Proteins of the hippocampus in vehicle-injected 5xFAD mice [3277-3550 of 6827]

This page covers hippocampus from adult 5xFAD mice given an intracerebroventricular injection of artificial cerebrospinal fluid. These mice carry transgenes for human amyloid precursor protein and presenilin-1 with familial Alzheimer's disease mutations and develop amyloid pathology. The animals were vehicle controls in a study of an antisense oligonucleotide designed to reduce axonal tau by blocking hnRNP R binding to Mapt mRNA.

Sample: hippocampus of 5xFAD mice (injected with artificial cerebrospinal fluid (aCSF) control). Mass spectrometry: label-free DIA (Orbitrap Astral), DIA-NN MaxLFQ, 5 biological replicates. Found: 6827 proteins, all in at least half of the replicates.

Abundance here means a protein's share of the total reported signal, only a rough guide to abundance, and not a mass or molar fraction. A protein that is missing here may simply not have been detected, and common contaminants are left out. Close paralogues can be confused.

* Adam17 (Disintegrin and metalloproteinase domain-containing protein 17) | 19 ppm
* Bcap29 (B-cell receptor-associated protein 29) | 19 ppm
* Cemip2 (Cell surface hyaluronidase) | 19 ppm
* Nck1 (SH2/SH3 adapter protein Nck1) | 19 ppm
* Trappc1 (Trafficking protein particle complex subunit 1) | 19 ppm
* Lztfl1 (Leucine zipper transcription factor-like protein 1) | 19 ppm
* Gstt3 (Glutathione S-transferase theta-3) | 19 ppm
* Rbbp7 (Histone-binding protein RBBP7) | 19 ppm
* Arhgef9 (Rho guanine nucleotide exchange factor 9) | 19 ppm
* Ogfod1 (Prolyl 3-hydroxylase OGFOD1) | 19 ppm
* Arhgef12 (Rho guanine nucleotide exchange factor 12) | 19 ppm
* Slc39a10 (Zinc transporter ZIP10) | 19 ppm
* Enpp1 (Ectonucleotide pyrophosphatase/phosphodiesterase family member 1) | 19 ppm
* Rnf141 (RING finger protein 141) | 19 ppm
* Bcl2l2 (Bcl-2-like protein 2) | 19 ppm
* Pcdh10 (Protocadherin 10) | 19 ppm
* Kdsr (3-ketodihydrosphingosine reductase) | 19 ppm
* Cmc1 (COX assembly mitochondrial protein homolog) | 19 ppm
* Pip4k2b (Phosphatidylinositol 5-phosphate 4-kinase type-2 beta) | 19 ppm
* Gpcpd1 (Glycerophosphocholine phosphodiesterase GPCPD1) | 19 ppm
* Nrxn3 (Neurexin-3) | 19 ppm
* Aox1 (Aldehyde oxidase 1) | 19 ppm
* Scd2 (Stearoyl-CoA desaturase 2) | 19 ppm
* Armc6 (Armadillo repeat-containing protein 6) | 19 ppm
* Uggt1 (UDP-glucose:glycoprotein glucosyltransferase 1) | 19 ppm
* Arpin (Arpin) | 19 ppm
* Nt5dc1 (5'-nucleotidase domain-containing protein 1) | 19 ppm, seen in 4 of 5
* Kcnd3 (A-type voltage-gated potassium channel KCND3) | 19 ppm
* Efnb2 (Ephrin-B2) | 19 ppm
* Dohh (Deoxyhypusine hydroxylase) | 19 ppm
* Ndfip1 (NEDD4 family-interacting protein 1) | 19 ppm
* Kidins220 (Kinase D-interacting substrate 220) | 19 ppm
* Fut11 (GDP-fucose protein O-fucosyltransferase 4) | 19 ppm
* Pml (Protein PML) | 19 ppm
* Dbnl (Drebrin-like protein) | 19 ppm
* Ssb (Lupus La protein homolog) | 19 ppm
* Cntn6 (Contactin-6) | 19 ppm
* Gmppb (Mannose-1-phosphate guanylyltransferase catalytic subunit beta) | 19 ppm
* Sirt5 (NAD-dependent protein deacylase sirtuin-5, mitochondrial) | 19 ppm
* Emc3 (ER membrane protein complex subunit 3) | 19 ppm
* Gria3 (Glutamate receptor 3) | 19 ppm
* Tor1a (Torsin-1A) | 19 ppm
* Plcb4 (1-phosphatidylinositol 4,5-bisphosphate phosphodiesterase) | 19 ppm
* Zyx (Zyxin) | 19 ppm
* Cldn10 (Claudin-10) | 19 ppm
* Rae1 (mRNA export factor) | 19 ppm
* Dnajc9 (DnaJ homolog subfamily C member 9) | 19 ppm
* Cacna2d2 (Voltage-dependent calcium channel subunit alpha-2/delta-2) | 19 ppm
* Ptdss2 (Phosphatidylserine synthase 2) | 19 ppm
* Sec23a (Protein transport protein Sec23A) | 19 ppm
* Slc6a3 (Sodium-dependent dopamine transporter) | 19 ppm
* Ggact (Gamma-glutamylaminecyclotransferase) | 19 ppm
* Nudt13 (NAD(P)H pyrophosphatase NUDT13, mitochondrial) | 19 ppm
* Lrrn1 (Leucine-rich repeat neuronal protein 1) | 19 ppm
* Nrm (Nurim) | 19 ppm
* Chka (Choline kinase alpha) | 19 ppm
* Rgs12 (Regulator of G-protein signaling 12) | 19 ppm
* Scaf4 (SR-related and CTD-associated factor 4) | 19 ppm
* Rbm24/Rbm38 (RNA-binding protein 24) | 19 ppm
* Exog (Nuclease EXOG, mitochondrial) | 19 ppm
* Plch2 (1-phosphatidylinositol 4,5-bisphosphate phosphodiesterase eta-2) | 19 ppm
* Myo1f (Myosin IF) | 19 ppm, seen in 3 of 5
* Pde10a (cAMP and cAMP-inhibited cGMP 3',5'-cyclic phosphodiesterase 10A) | 19 ppm
* Sdk2 (Protein sidekick-2) | 19 ppm
* Pcmtd1 (Protein-L-isoaspartate O-methyltransferase domain-containing protein 1) | 19 ppm
* Kcnab2 (Voltage-gated potassium channel subunit beta-2) | 19 ppm
* Metap1 (Methionine aminopeptidase 1) | 19 ppm
* Snx7 (Sorting nexin-7) | 19 ppm
* Usp10 (Ubiquitin carboxyl-terminal hydrolase 10) | 19 ppm
* Psme3ip1 (PSME3-interacting protein) | 18 ppm
* Ube2r2 (Ubiquitin-conjugating enzyme E2 R2) | 18 ppm
* Ada (Adenosine deaminase) | 18 ppm
* Arsg (Arylsulfatase G) | 18 ppm
* Stat3 (Signal transducer and activator of transcription 3) | 18 ppm
* Astn1 (Astrotactin-1) | 18 ppm
* Reep3 (Receptor expression-enhancing protein 3) | 18 ppm
* Slc25a21 (Mitochondrial 2-oxodicarboxylate carrier) | 18 ppm
* Dgkd (Diacylglycerol kinase delta) | 18 ppm
* Grk6 (G protein-coupled receptor kinase 6) | 18 ppm
* Cdc73 (Parafibromin) | 18 ppm
* Stxbp5 (Syntaxin-binding protein 5) | 18 ppm
* Impa2 (Inositol monophosphatase 2) | 18 ppm
* Pigg (GPI ethanolamine phosphate transferase 2) | 18 ppm
* Trip12 (E3 ubiquitin-protein ligase TRIP12) | 18 ppm
* Ncf1 (Neutrophil cytosol factor 1) | 18 ppm
* Adam15 (Disintegrin and metalloproteinase domain-containing protein 15) | 18 ppm
* Snx16 (Sorting nexin-16) | 18 ppm
* Dmd (Dystrophin) | 18 ppm
* Magi1 (Membrane-associated guanylate kinase, WW and PDZ domain-containing protein 1) | 18 ppm
* Q9D9H8 (Mitochondrial protein C2orf69 homolog) | 18 ppm
* Lgi2 (Leucine-rich repeat LGI family member 2) | 18 ppm
* Esyt1 (Extended synaptotagmin-1) | 18 ppm
* Saal1 (Protein SAAL1) | 18 ppm
* Abcc3 (ATP-binding cassette sub-family C member 3) | 18 ppm
* Coro1c (Coronin-1C) | 18 ppm
* Tha1 (L-threonine aldolase) | 18 ppm
* Ggh (Gamma-glutamyl hydrolase) | 18 ppm
* Dguok (Deoxyguanosine kinase, mitochondrial) | 18 ppm
* Chmp1b1 (Charged multivesicular body protein 1B1) | 18 ppm
* Dgat1 (Diacylglycerol O-acyltransferase 1) | 18 ppm
* Cep41 (Centrosomal protein of 41 kDa) | 18 ppm
* Elmod2 (ELMO domain-containing protein 2) | 18 ppm
* Ptges (Prostaglandin E synthase) | 18 ppm
* Adamts18 (A disintegrin and metalloproteinase with thrombospondin motifs 18) | 18 ppm, seen in 4 of 5
* Hnrnpl (Heterogeneous nuclear ribonucleoprotein L) | 18 ppm
* Sgsh (Heparan N-sulfatase) | 18 ppm
* Nectin4 (Nectin-4) | 18 ppm
* Pacs2 (Phosphofurin acidic cluster sorting protein 2) | 18 ppm
* Igkv1-117 (Immunoglobulin kappa variable 1-117) | 18 ppm
* Mrpl1 (Large ribosomal subunit protein uL1m) | 18 ppm
* Dagla (Diacylglycerol lipase-alpha) | 18 ppm
* Srrt (Serrate RNA effector molecule homolog) | 18 ppm, seen in 4 of 5
* Lsp1 (Lymphocyte-specific protein 1) | 18 ppm
* Rap1gap2 (Rap1 GTPase-activating protein 2) | 18 ppm
* Heph (Hephaestin) | 18 ppm
* Tmem104 (Transmembrane protein 104) | 18 ppm
* Drg2 (Developmentally-regulated GTP-binding protein 2) | 18 ppm
* Hcls1 (Hematopoietic lineage cell-specific protein) | 18 ppm
* Ilvbl (2-hydroxyacyl-CoA lyase 2) | 18 ppm
* Smarcc2 (SWI/SNF complex subunit SMARCC2) | 18 ppm
* Cdk5rap3 (CDK5 regulatory subunit-associated protein 3) | 18 ppm
* Lgals3bp (Galectin-3-binding protein) | 18 ppm
* Slc29a1 (Equilibrative nucleoside transporter 1) | 18 ppm
* Plcd1 (1-phosphatidylinositol 4,5-bisphosphate phosphodiesterase delta-1) | 18 ppm
* Ina (Alpha-internexin) | 18 ppm
* Csdc2 (Cold shock domain-containing protein C2) | 18 ppm
* Papola (Poly(A) polymerase alpha) | 18 ppm
* Cog6 (Conserved oligomeric Golgi complex subunit 6) | 18 ppm
* Zw10 (Centromere/kinetochore protein zw10 homolog) | 18 ppm
* Crot (Peroxisomal carnitine O-octanoyltransferase) | 18 ppm
* Fam131b (Protein FAM131B) | 18 ppm
* Eno3 (Beta-enolase) | 18 ppm
* Stard7 (StAR-related lipid transfer protein 7, mitochondrial) | 18 ppm
* Nup35 (Nucleoporin NUP35) | 18 ppm
* Limd2 (LIM domain-containing protein 2) | 18 ppm
* Lcn2 (Neutrophil gelatinase-associated lipocalin) | 18 ppm
* Ssu72 (RNA polymerase II subunit A C-terminal domain phosphatase SSU72) | 18 ppm
* Sntb1 (Beta-1-syntrophin) | 18 ppm
* Igkv10-96 (Immunoglobulin kappa variable 10-96) | 18 ppm
* Urm1 (Ubiquitin-related modifier 1) | 18 ppm
* Fam171b (Protein FAM171B) | 18 ppm
* Fgd1 (FYVE, RhoGEF and PH domain-containing protein 1) | 18 ppm
* Cnot1 (CCR4-NOT transcription complex subunit 1) | 18 ppm
* Mef2c (Myocyte-specific enhancer factor 2C) | 18 ppm
* Ctbp2 (C-terminal-binding protein 2) | 18 ppm
* Coq8b (Atypical kinase COQ8B, mitochondrial) | 18 ppm
* Cyth1 (Cytohesin-1) | 18 ppm
* Chmp1a (Charged multivesicular body protein 1a) | 18 ppm
* Ap3s1 (AP-3 complex subunit sigma-1) | 18 ppm
* Mark1 (Serine/threonine-protein kinase MARK1) | 18 ppm
* Bet1l (BET1-like protein) | 18 ppm
* Ptprs (Receptor-type tyrosine-protein phosphatase S) | 18 ppm
* Prelp (Prolargin) | 17 ppm
* Dusp15 (Dual specificity protein phosphatase 15) | 17 ppm
* Mospd2 (Motile sperm domain-containing protein 2) | 17 ppm
* Brsk2 (Serine/threonine-protein kinase BRSK2) | 17 ppm
* Pdyn (Proenkephalin-B) | 17 ppm
* Elp4 (Elongator complex protein 4) | 17 ppm
* Nlrx1 (NLR family member X1) | 17 ppm
* Akt3 (RAC-gamma serine/threonine-protein kinase) | 17 ppm
* Lrrtm2 (Leucine-rich repeat transmembrane neuronal protein 2) | 17 ppm
* Sec61a2 (Protein transport protein Sec61 subunit alpha isoform 2) | 17 ppm
* Ppp1r3g (Protein phosphatase 1 regulatory subunit 3G) | 17 ppm
* Ppcdc (Phosphopantothenoylcysteine decarboxylase) | 17 ppm
* Serpinh1 (Serpin H1) | 17 ppm
* Afg2b (ATPase family gene 2 protein homolog B) | 17 ppm, seen in 4 of 5
* Usp47 (Ubiquitin carboxyl-terminal hydrolase 47) | 17 ppm
* Dmxl2 (DmX-like protein 2) | 17 ppm
* Dgkg (Diacylglycerol kinase gamma) | 17 ppm
* Eif2s1 (Eukaryotic translation initiation factor 2 subunit 1) | 17 ppm
* Gbp7 (Guanylate-binding protein 7) | 17 ppm
* Alg8 (Dolichyl pyrophosphate Glc1Man9GlcNAc2 alpha-1,3-glucosyltransferase) | 17 ppm
* Galc (Galactocerebrosidase) | 17 ppm
* Thoc2 (THO complex subunit 2) | 17 ppm
* Gtf2a1 (Transcription initiation factor IIA subunit 1) | 17 ppm
* Cep170 (Centrosomal protein of 170 kDa) | 17 ppm
* Pm20d1 (N-fatty-acyl-amino acid synthase/hydrolase PM20D1) | 17 ppm
* Stoml2 (Stomatin-like protein 2, mitochondrial) | 17 ppm
* Sorbs2 (Sorbin and SH3 domain-containing protein 2) | 17 ppm
* Vps37c (Vacuolar protein sorting-associated protein 37C) | 17 ppm
* Slc20a1 (Sodium-dependent phosphate transporter 1) | 17 ppm
* Cacng2 (Voltage-dependent calcium channel gamma-2 subunit) | 17 ppm
* Gfm1 (Elongation factor G, mitochondrial) | 17 ppm
* Clcn6 (H(+)/Cl(-) exchange transporter 6) | 17 ppm
* Vps9d1 (VPS9 domain-containing protein 1) | 17 ppm
* Shank1 (SH3 and multiple ankyrin repeat domains protein 1) | 17 ppm
* Agps (Alkyldihydroxyacetonephosphate synthase, peroxisomal) | 17 ppm
* Bfar (Bifunctional apoptosis regulator) | 17 ppm
* Trappc2l (Trafficking protein particle complex subunit 2-like protein) | 17 ppm
* Sidt1 (SID1 transmembrane family member 1) | 17 ppm
* Cfap418 (Cilia- and flagella-associated protein 418) | 17 ppm
* Cttnbp2 (Cortactin-binding protein 2) | 17 ppm
* Gnptab (N-acetylglucosamine-1-phosphotransferase subunits alpha/beta) | 17 ppm
* Sympk (Symplekin) | 17 ppm
* Mief1 (Mitochondrial dynamics protein MID51) | 17 ppm
* Bcs1l (Mitochondrial chaperone BCS1) | 17 ppm
* Mtss2 (Protein MTSS 2) | 17 ppm
* Arhgef26 (Rho guanine nucleotide exchange factor (GEF) 26) | 17 ppm
* Prune2 (Protein prune homolog 2) | 17 ppm
* Strn4 (Striatin-4) | 17 ppm
* Nrg3 (Pro-neuregulin-3, membrane-bound isoform) | 17 ppm
* Nr3c1 (Glucocorticoid receptor) | 17 ppm
* Tmem237 (Transmembrane protein 237) | 17 ppm
* Cav1 (Caveolin-1) | 17 ppm
* Slc25a53 (Solute carrier family 25, member 53) | 17 ppm
* Atp11c (Phospholipid-transporting ATPase 11C) | 17 ppm
* Rab15 (Ras-related protein Rab-15) | 17 ppm
* Ankrd34a (Ankyrin repeat domain 34A) | 17 ppm
* Ugt1a7 (UDP-glucuronosyltransferase 1A7) | 17 ppm
* Mblac1 (Metallo-beta-lactamase domain-containing protein 1) | 17 ppm
* Adcy2 (Adenylate cyclase type 2) | 17 ppm
* Itga7 (Integrin alpha-7) | 17 ppm
* Prps2 (Ribose-phosphate pyrophosphokinase 2) | 17 ppm
* Commd3 (COMM domain-containing protein 3) | 17 ppm
* Atp13a1 (Endoplasmic reticulum transmembrane helix translocase) | 17 ppm
* Tle1 (Transducin-like enhancer protein 1) | 17 ppm
* Eif2b2 (Translation initiation factor eIF2B subunit beta) | 17 ppm
* Pptc7 (Protein phosphatase PTC7 homolog) | 17 ppm
* Scgn (Secretagogin) | 17 ppm
* Brox (BRO1 domain-containing protein BROX) | 17 ppm
* Mrpl53 (Large ribosomal subunit protein mL53) | 17 ppm
* Skic8 (Superkiller complex protein 8) | 17 ppm
* B4gat1 (Beta-1,4-glucuronyltransferase 1) | 17 ppm
* Mrps5 (Small ribosomal subunit protein uS5m) | 17 ppm, seen in 3 of 5
* Nup214 (Nuclear pore complex protein Nup214) | 17 ppm
* Mpo (Myeloperoxidase) | 17 ppm
* Cox17 (Cytochrome c oxidase copper chaperone) | 17 ppm
* Tlr2 (Toll-like receptor 2) | 17 ppm
* Smarcal1 (SWI/SNF-related matrix-associated actin-dependent regulator of chromatin subfamily A-like protein 1) | 17 ppm
* Nudt18 (8-oxo-dGDP phosphatase NUDT18) | 17 ppm
* Pctp (Phosphatidylcholine transfer protein) | 17 ppm
* Lrrc8a (Volume-regulated anion channel subunit LRRC8A) | 17 ppm
* Txnrd3 (Thioredoxin reductase 3) | 17 ppm
* Cbr4 (3-oxoacyl-[acyl-carrier-protein] reductase) | 17 ppm
* Reep6 (Receptor expression-enhancing protein 6) | 17 ppm
* Rnf123 (E3 ubiquitin-protein ligase RNF123) | 17 ppm
* Tmtc3 (Protein O-mannosyl-transferase TMTC3) | 17 ppm
* Csmd2 (CUB and Sushi multiple domains 2) | 17 ppm
* Ipo11 (Importin-11) | 17 ppm
* Dnajc11 (DnaJ homolog subfamily C member 11) | 17 ppm
* Rab3ip (Rab-3A-interacting protein) | 17 ppm
* Mtpap (Poly(A) RNA polymerase, mitochondrial) | 17 ppm
* Fam171a2 (Protein FAM171A2) | 17 ppm
* Hip1r (Huntingtin-interacting protein 1-related protein) | 17 ppm
* Tap2 (Antigen peptide transporter 2) | 17 ppm
* Inppl1 (Phosphatidylinositol 3,4,5-trisphosphate 5-phosphatase 2) | 17 ppm
* Pycr2 (Pyrroline-5-carboxylate reductase 2) | 17 ppm
* Podxl (Podocalyxin) | 17 ppm
* Actr10 (Actin-related protein 10) | 17 ppm
* Ophn1 (Oligophrenin-1) | 17 ppm
* Crtac1 (Cartilage acidic protein 1) | 16 ppm
* Macroh2a1 (Core histone macro-H2A.1) | 16 ppm
* Itpka (Inositol-trisphosphate 3-kinase A) | 16 ppm
* Nbea (Neurobeachin) | 16 ppm
* Slc25a14 (Brain mitochondrial carrier protein 1) | 16 ppm
* Ifi204 (Interferon-activable protein 204) | 16 ppm
* Timm10b (Mitochondrial import inner membrane translocase subunit Tim10 B) | 16 ppm
* Cetn2 (Centrin-2) | 16 ppm
* Gjc2 (Gap junction gamma-2 protein) | 16 ppm
* Cpne4 (Copine-4) | 16 ppm
* Ralbp1 (RalA-binding protein 1) | 16 ppm
* Hs1bp3 (HCLS1-binding protein 3) | 16 ppm
* Nbas (Neuroblastoma amplified sequence) | 16 ppm
* Mix23 (Protein MIX23) | 16 ppm
* Hmbs (Porphobilinogen deaminase) | 16 ppm
* Dnajc15 (DnaJ homolog subfamily C member 15) | 16 ppm
* Prelid3a (PRELI domain containing protein 3A) | 16 ppm
* Hpf1 (Histone PARylation factor 1) | 16 ppm
* Ankh (Mineralization regulator ANKH) | 16 ppm
* Ptx3 (Pentraxin-related protein PTX3) | 16 ppm
* Syt11 (Synaptotagmin-11) | 16 ppm
* Ap3m1 (AP-3 complex subunit mu-1) | 16 ppm
* Lipe (Hormone-sensitive lipase) | 16 ppm
* Tmem38a (Trimeric intracellular cation channel type A) | 16 ppm